== mug35 Meiotically up-regulated gene 35 protein, Schizosaccharomyces pombe [O94435] ==

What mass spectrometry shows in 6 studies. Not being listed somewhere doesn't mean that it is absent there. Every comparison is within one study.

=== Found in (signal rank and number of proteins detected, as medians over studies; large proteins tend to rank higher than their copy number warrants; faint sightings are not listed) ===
• cultured cells | rank 1300 of 2400 (4 studies, 720 to 1500)

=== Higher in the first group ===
• phosphate-free medium for 4 h vs before starvation, in Schizosaccharomyces pombe whole-cell lysates: 2.2x
• phosphate-free medium for 8 h vs before starvation, in Schizosaccharomyces pombe whole-cell lysates: 3.2x
• phosphate-free medium for 12 h vs before starvation, in Schizosaccharomyces pombe whole-cell lysates: 3.5x
• phosphate-free medium for 24 h vs before starvation, in Schizosaccharomyces pombe whole-cell lysates: 4.2x
• phosphate starvation for 12 h vs phosphate-replete medium, in culture medium of Schizosaccharomyces pombe cells grown in defined synthetic medium for 12 h: 2.3x (n=3)